# Drosophila melanogaster Sap47 (Synapse-associated protein of 47 kDa)

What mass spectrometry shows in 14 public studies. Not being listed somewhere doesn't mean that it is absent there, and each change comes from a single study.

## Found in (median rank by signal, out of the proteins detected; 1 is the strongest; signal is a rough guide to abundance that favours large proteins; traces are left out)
  head	rank 99 of 5300 (3 studies, 54 to 160)
  prepupa	rank 630 of 6900 (1 study)
  testis	rank 1100 of 5700 (1 study)
  whole body	rank 910 of 3100 (3 studies, 640 to 1400)
  preblastoderm embryo extract	rank 940 of 2500 (1 study)
  larva	rank 1400 of 5100 (2 studies, 420 to 2300)
  S2R+ cells	rank 1400 of 4200 (1 study)
  embryo	rank 1000 of 1600 (1 study)
  flight muscle	rank 1500 of 2200 (1 study)

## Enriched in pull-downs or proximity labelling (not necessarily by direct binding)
  cytosolic V5-TurboID vs lacZ without TurboID — NeutrAvidin pull-downs of biotinylated proteins from fat body of Drosophila melanogaster larvae 6 h after wing imaginal disc ablation — quantified only in cytosolic V5-TurboID (n=3)
  cytosolic V5-TurboID vs lacZ without TurboID — NeutrAvidin pull-downs of biotinylated proteins from fat body of Drosophila melanogaster larvae 0 h after wing imaginal disc ablation — quantified only in cytosolic V5-TurboID (n=3)
  cytosolic V5-TurboID vs lacZ without TurboID — NeutrAvidin pull-downs of biotinylated proteins from fat body of non-ablated Drosophila melanogaster larvae, sampled at the 0 h time point — quantified only in cytosolic V5-TurboID (n=3)

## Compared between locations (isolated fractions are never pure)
  jump muscle vs flight muscle — Drosophila melanogaster — 1.6-fold higher (n=2)